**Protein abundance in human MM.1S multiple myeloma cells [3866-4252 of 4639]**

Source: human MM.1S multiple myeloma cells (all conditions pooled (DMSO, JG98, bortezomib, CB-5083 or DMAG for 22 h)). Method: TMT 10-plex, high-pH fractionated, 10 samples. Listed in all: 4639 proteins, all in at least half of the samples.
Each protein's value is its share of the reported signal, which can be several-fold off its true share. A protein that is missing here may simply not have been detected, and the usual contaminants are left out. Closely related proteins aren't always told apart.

rank	gene name	accession	share (ppm)
3866	MPP1	Q00013	18
3867	GLMN	Q92990	18
3868	PDE3B	Q13370	18
3869	MIOS	Q9NXC5	18
3870	STAT2	P52630	18
3871	CDC16	Q13042	18
3872	NUDT16L1	Q9BRJ7	18
3873	UQCC2	Q9BRT2	18
3874	POT1	Q9NUX5	18
3875	YBEY	P58557	18
3876	CASC3	O15234	18
3877	NAA16	Q6N069	18
3878	PPP2R5E	Q16537	18
3879	CST3	P01034	18
3880	WDR82	Q6UXN9	18
3881	NEMP1	O14524	18
3882	NMRK1	Q9NWW6	18
3883	POU2AF1	Q16633	18
3884	NFATC3/NFATC4/NFATC1	Q12968	18
3885	PRR12	Q9ULL5	18
3886	DPH2	Q9BQC3	18
3887	NFKBIE	O00221	18
3888	REEP4	Q9H6H4	18
3889	PGGT1B	P53609	18
3890	AGAP3	Q96P47	18
3891	LDB1	Q86U70	18
3892	TPST2	O60704	18
3893	ACTR10	Q9NZ32	18
3894	ABRAXAS2	Q15018	18
3895	DAAM1	Q9Y4D1	18
3896	NEO1	Q92859	17
3897	CASP2	P42575	17
3898	MED22	Q15528	17
3899	SIRT1	Q96EB6	17
3900	TRAF6	Q9Y4K3	17
3901	TTC19	Q6DKK2	17
3902	ABCB7	O75027	17
3903	TBC1D13	Q9NVG8	17
3904	PPP1R3D	O95685	17
3905	SCRN2	Q96FV2	17
3906	CHCHD10	Q8WYQ3	17
3907	TMEM70	Q9BUB7	17
3908	NOP53	Q9NZM5	17
3909	MARS2	Q96GW9	17
3910	NPC1	O15118	17
3911	TMEM97	Q5BJF2	17
3912	NSMCE3	Q96MG7	17
3913	POFUT2	Q9Y2G5	17
3914	DAPP1	Q9UN19	17
3915	PLK1	P53350	17
3916	COX7A2L	O14548	17
3917	UBR7	Q8N806	17
3918	NDUFA7	O95182	17
3919	TCP11L1	Q9NUJ3	17
3920	PLCL2	Q9UPR0	17
3921	COMMD1	Q8N668	17
3922	CENPC	Q03188	17
3923	KLHL6	Q8WZ60	17
3924	MYO1A	Q9UBC5	17
3925	DRAP1	Q14919	17
3926	ETV3	P41162	17
3927	NAA35	Q5VZE5	17
3928	HEXIM1	O94992	17
3929	IRAK1	P51617	17
3930	AURKB	Q96GD4	17
3931	GINS2	Q9Y248	17
3932	VRK3	Q8IV63	17
3933	KRIT1	O00522	17
3934	NEDD4	P46934	17
3935	PLCD1	P51178	17
3936	EP400	Q96L91	17
3937	GOSR2	O14653	17
3938	SLC4A2	P04920	17
3939	NME6	O75414	17
3940	RPAP1	Q9BWH6	17
3941	CETN3	O15182	16
3942	CINP	Q9BW66	16
3943	PTRH1	Q86Y79	16
3944	GMEB2	Q9UKD1	16
3945	EYA3	Q99504	16
3946	TUBB4A	P04350	16
3947	GTF2B	Q00403	16
3948	VAMP2	P63027	16
3949	RP9	Q8TA86	16
3950	WRAP53	Q9BUR4	16
3951	RBMX2	Q9Y388	16
3952	GALNT6	Q8NCL4	16
3953	TAMM41	Q96BW9	16
3954	NRBP1	Q9UHY1	16
3955	CHCHD5	Q9BSY4	16
3956	MAX	P61244	16
3957	RECQL5	O94762	16
3958	BACH1	O14867	16
3959	MAPK14	Q16539	16
3960	EMC4	Q5J8M3	16
3961	NUP188	Q5SRE5	16
3962	TAOK1	Q7L7X3	16
3963	MINK1	Q8N4C8	16
3964	PDPK1/PDPK2P	O15530	16
3965	GNAI1	P63096	16
3966	TSPO	P30536	16
3967	MTRES1	Q9P0P8	16
3968	UQCC1	Q9NVA1	16
3969	COPRS	Q9NQ92	16
3970	MORC3	Q14149	16
3971	BORCS8	Q96FH0	16
3972	CLCN7	P51798	16
3973	NTHL1	P78549	16
3974	ZNF521/ZNF423	Q96K83	15
3975	KDM4A	O75164	15
3976	AMFR	Q9UKV5	15
3977	SLC38A5	Q8WUX1	15
3978	RBBP8	Q99708	15
3979	CDS2	O95674	15
3980	ME1	P48163	15
3981	SRR	Q9GZT4	15
3982	ATP6AP1	Q15904	15
3983	MOCS3	O95396	15
3984	PARL	Q9H300	15
3985	KDM8	Q8N371	15
3986	CCM2	Q9BSQ5	15
3987	ANKRD17	O75179	15
3988	RASSF4	Q9H2L5	15
3989	Q6ZSR9	Q6ZSR9	15
3990	PPIL4	Q8WUA2	15
3991	GEMIN7	Q9H840	15
3992	ITSN1	Q15811	15
3993	AP1S2	P56377	15
3994	ATP6V1F	Q16864	15
3995	INTS2	Q9H0H0	15
3996	TEX30	Q5JUR7	15
3997	MAPK13	O15264	15
3998	PHYH	O14832	15
3999	CD63	P08962	15
4000	ST3GAL6	Q9Y274	15
4001	GRN	P28799	15
4002	PAN2	Q504Q3	15
4003	CERS6	Q6ZMG9	15
4004	RCOR1	Q9UKL0	15
4005	ACOX3	O15254	15
4006	ORC5	O43913	15
4007	HMGXB4	Q9UGU5	15
4008	CD99L2	Q8TCZ2	15
4009	TMEM120A	Q9BXJ8	15
4010	ADAM8	P78325	15
4011	SIRT5	Q9NXA8	15
4012	MED14	O60244	15
4013	BIRC5	O15392	15
4014	PPP4R1	Q8TF05	15
4015	DTNBP1	Q96EV8	15
4016	ACSF3	Q4G176	15
4017	CHCHD6	Q9BRQ6	15
4018	ABAT	P80404	15
4019	GPALPP1	Q8IXQ4	15
4020	RSU1	Q15404	15
4021	WASHC3	Q9Y3C0	15
4022	GSPT2	Q8IYD1	15
4023	SERPINE2	P07093	15
4024	NFIA/NFIB/NFIX	Q12857	15
4025	COQ5	Q5HYK3	15
4026	MRM1	Q6IN84	15
4027	MAPK9/MAPK10	P45984	15
4028	MICALL1	Q8N3F8	15
4029	LENG1	Q96BZ8	14
4030	RBM38/RBM24	Q9H0Z9	14
4031	LDLR	P01130	14
4032	APTX	Q7Z2E3	14
4033	ERCC5	P28715	14
4034	ZNF768	Q9H5H4	14
4035	HIF1AN	Q9NWT6	14
4036	NSD3	Q9BZ95	14
4037	MAGED1	Q9Y5V3	14
4038	HSCB	Q8IWL3	14
4039	LIG4	P49917	14
4040	GLE1	Q53GS7	14
4041	MTMR1	Q13613	14
4042	CFL2	Q9Y281	14
4043	CYP20A1	Q6UW02	14
4044	PON2	Q15165	14
4045	MZT2A/MZT2B	Q6P582	14
4046	MAP3K2	Q9Y2U5	14
4047	HAUS8	Q9BT25	14
4048	NSMCE1	Q8WV22	14
4049	IPO8	O15397	14
4050	NCEH1	Q6PIU2	14
4051	METTL25B	Q96FB5	14
4052	STX16	O14662	14
4053	RHOT1	Q8IXI2	14
4054	MED17	Q9NVC6	14
4055	RAB3D	O95716	14
4056	RAB11FIP1	Q6WKZ4	14
4057	PARP2	Q9UGN5	14
4058	CENPU	Q71F23	14
4059	CTTN	Q14247	14
4060	MPC2	O95563	14
4061	SUPT7L	O94864	14
4062	NRGN	Q92686	14
4063	EMC6	Q9BV81	14
4064	EHMT2	Q96KQ7	14
4065	TSEN15	Q8WW01	14
4066	SCML2	Q9UQR0	14
4067	SNAPIN	O95295	14
4068	MCUR1	Q96AQ8	14
4069	PHLDA3	Q9Y5J5	14
4070	ARFGEF1	Q9Y6D6	14
4071	CCNDBP1	O95273	14
4072	JUP	P14923	14
4073	DTD1	Q8TEA8	13
4074	OXLD1	Q5BKU9	13
4075	CABLES1	Q8TDN4	13
4076	ZNF286A/ZNF286B	Q9HBT8	13
4077	IFRD2	Q12894	13
4078	AURKA	O14965	13
4079	CALCOCO1	Q9P1Z2	13
4080	MANEA	Q5SRI9	13
4081	PPIL3	Q9H2H8	13
4082	SPRYD3	Q8NCJ5	13
4083	CDC23	Q9UJX2	13
4084	THG1L	Q9NWX6	13
4085	CDK13	Q14004	13
4086	MBLAC2	Q68D91	13
4087	DHX34	Q14147	13
4088	VAV2	P52735	13
4089	USP48	Q86UV5	13
4090	HECTD4	Q9Y4D8	13
4091	AP3S1	Q92572	13
4092	BRD1	O95696	13
4093	RPS6KA3	P51812	13
4094	CENPB	P07199	13
4095	CBLL1	Q75N03	13
4096	RPS27L	Q71UM5	13
4097	BAG4	O95429	13
4098	SMG9	Q9H0W8	13
4099	MED6	O75586	13
4100	MBIP	Q9NS73	13
4101	COMMD10	Q9Y6G5	13
4102	AAK1	Q2M2I8	13
4103	TMEM245	Q9H330	13
4104	VPS37A	Q8NEZ2	13
4105	ATR	Q13535	13
4106	ACADSB	P45954	13
4107	ICAM2	P13598	13
4108	ALKBH2	Q6NS38	13
4109	RMI2	Q96E14	13
4110	TMEM238	C9JI98	13
4111	NPNT	Q6UXI9	13
4112	MAP2	P11137	13
4113	TYW3	Q6IPR3	13
4114	RFT1	Q96AA3	13
4115	URB2	Q14146	13
4116	BUD13	Q9BRD0	13
4117	PEX5	P50542	13
4118	TBK1	Q9UHD2	13
4119	NOL4/NOL4L	O94818	13
4120	TMEM201	Q5SNT2	13
4121	MBD4	O95243	13
4122	SHOC2	Q9UQ13	13
4123	PXN	P49023	13
4124	CREBBP	Q92793	13
4125	NUDT3	O95989	13
4126	FCSK	Q8N0W3	13
4127	BAHD1	Q8TBE0	13
4128	SLC9A9	Q8IVB4	12
4129	LYRM1	O43325	12
4130	UBR2	Q8IWV8	12
4131	POLL	Q9UGP5	12
4132	URI1	O94763	12
4133	TADA3	O75528	12
4134	ATP23	Q9Y6H3	12
4135	IAH1	Q2TAA2	12
4136	ANO6	Q4KMQ2	12
4137	RAB9A	P51151	12
4138	GIT1	Q9Y2X7	12
4139	FAM118B	Q9BPY3	12
4140	BRCC3	P46736	12
4141	PI4K2A	Q9BTU6	12
4142	RNF2	Q99496	12
4143	AP3S2	P59780	12
4144	TNIP1	Q15025	12
4145	UNC93B1	Q9H1C4	12
4146	PRDM1	O75626	12
4147	AKAP10	O43572	12
4148	FIBP	O43427	12
4149	PDLIM5	Q96HC4	12
4150	DTWD1	Q8N5C7	12
4151	EXOC3	O60645	12
4152	DMXL1/DMXL2	Q9Y485	12
4153	ARAP1	Q96P48	12
4154	OGFOD3	Q6PK18	12
4155	EHMT1	Q9H9B1	12
4156	CPEB4	Q17RY0	12
4157	CMTR1	Q8N1G2	12
4158	GMPR2	Q9P2T1	12
4159	OSBPL11	Q9BXB4	12
4160	SGF29	Q96ES7	12
4161	TMED7	Q9Y3B3	12
4162	SNIP1	Q8TAD8	12
4163	SEC24B	O95487	12
4164	PIP5K1A	Q99755	12
4165	KMT2C	Q8NEZ4	12
4166	DSN1	Q9H410	12
4167	NOTCH2	Q04721	12
4168	COPS5	Q92905	12
4169	HOOK3	Q86VS8	12
4170	RCL1	Q9Y2P8	12
4171	VPS45	Q9NRW7	12
4172	GDE1	Q9NZC3	12
4173	HEATR5B	Q9P2D3	12
4174	IRAG2	Q12912	12
4175	FN3KRP	Q9HA64	12
4176	FASTKD2	Q9NYY8	12
4177	TRIM14	Q14142	12
4178	SVIP	Q8NHG7	12
4179	OGFOD1	Q8N543	12
4180	OSGEP	Q9NPF4	12
4181	WDR37	Q9Y2I8	11
4182	ARL1	P40616	11
4183	SHPK	Q9UHJ6	11
4184	TBC1D5	Q92609	11
4185	TFB1M	Q8WVM0	11
4186	SAP30L	Q9HAJ7	11
4187	TMED5	Q9Y3A6	11
4188	LRP8	Q14114	11
4189	ING1	Q9UK53	11
4190	UBE2Z	Q9H832	11
4191	TRAF7	Q6Q0C0	11
4192	SASS6	Q6UVJ0	11
4193	HDAC5	Q9UQL6	11
4194	TRAPPC5	Q8IUR0	11
4195	NUDT6	P53370	11
4196	PDZD11	Q5EBL8	11
4197	HPS6	Q86YV9	11
4198	PHF23	Q9BUL5	11
4199	ZNF217	O75362	11
4200	PGPEP1	Q9NXJ5	11
4201	MTMR12	Q9C0I1	11
4202	ZNF709	Q8N972	11
4203	IFT74	Q96LB3	11
4204	COX6A1	P12074	11
4205	VIPAS39	Q9H9C1	11
4206	STAM2	O75886	11
4207	DERL1	Q9BUN8	11
4208	DOK1	Q99704	11
4209	FBP1	P09467	11
4210	AVEN	Q9NQS1	11
4211	SELENOK	Q9Y6D0	11
4212	SDCBP	O00560	11
4213	ZNF48	Q96MX3	11
4214	XPO4	Q9C0E2	11
4215	TMEM106B	Q9NUM4	11
4216	ALKBH4	Q9NXW9	11
4217	PFKFB3/PFKFB4/PFKFB2	Q16875	11
4218	ARID3A	Q99856	11
4219	CEP85	Q6P2H3	11
4220	YIF1A	O95070	11
4221	ERCC4	Q92889	11
4222	UBE2E3	Q969T4	11
4223	FBXO38	Q6PIJ6	11
4224	EMB	Q6PCB8	11
4225	PLBD2	Q8NHP8	11
4226	EIF1B	O60739	11
4227	PRORP	O15091	11
4228	BLNK	Q8WV28	11
4229	SPRYD7	Q5W111	11
4230	FANCD2	Q9BXW9	11
4231	TASOR	Q9UK61	11
4232	MED21	Q13503	11
4233	WNT5B/WNT5A	Q9H1J7	11
4234	VPS13A	Q96RL7	11
4235	FHIP2A	Q5W0V3	11
4236	C19orf25	Q9UFG5	11
4237	MED11	Q9P086	11
4238	C15orf40	Q8WUR7	11
4239	SMC5	Q8IY18	10
4240	GGCX	P38435	10
4241	PLXNA1/PLXNA4/PLXNA2	Q9UIW2	10
4242	ACADS	P16219	10
4243	COQ6	Q9Y2Z9	10
4244	MON2	Q7Z3U7	10
4245	IFI30	P13284	10
4246	YPEL5	P62699	10
4247	SLC12A9	Q9BXP2	10
4248	RABGEF1	Q9UJ41	10
4249	PPFIBP1	Q86W92	10
4250	GCA	P28676	10
4251	EXOG	Q9Y2C4	10
4252	GIPC1	O14908	10